Pseudomonas putida PP_0370, Acyl-CoA dehydrogenase family protein

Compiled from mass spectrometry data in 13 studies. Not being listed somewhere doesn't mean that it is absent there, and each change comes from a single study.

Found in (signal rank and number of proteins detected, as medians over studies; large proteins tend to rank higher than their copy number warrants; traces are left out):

* cultured cells  rank 800 of 2000 (13 studies, middle half 570 to 880)

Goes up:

* acetate vs glucose as carbon source — Pseudomonas putida KT2440 wild-type strain cultures — 1.7x (n=3)
* 48 h vs 8 h in deepwell plates — Pseudomonas putida KT2440 engineered strain 2595 — 1.7x (n=3)
* 48 h vs 8 h in tubes — Pseudomonas putida KT2440 engineered strain 2595 — 1.6x (n=3)

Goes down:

* isoprenol vs no isoprenol — Pseudomonas putida KT2440 strain HGL0496 cultured in M9 glucose medium — 1.9x (n=3)
* isoprenol vs no isoprenol — Pseudomonas putida KT2440 strain HGL0640 cultured in M9 glucose medium — 1.6x (n=3)
* CRISPRi of PP_0226, PP_0597, PP_4678 vs control strain — Pseudomonas putida KT2440 cultures — 2.1x (n=3)
* CRISPRi PP_0812+PP_2136 vs control strain — Pseudomonas putida KT2440 CRISPRi strains engineered for isoprenol production — 1.7x (n=3)
* acetate-evolved clone vs parental strain, both grown in 100 mM acetate — genome-reduced Pseudomonas putida KT2440 SEM1.4 cells grown on acetate minimal medium — 2.9x (n=4)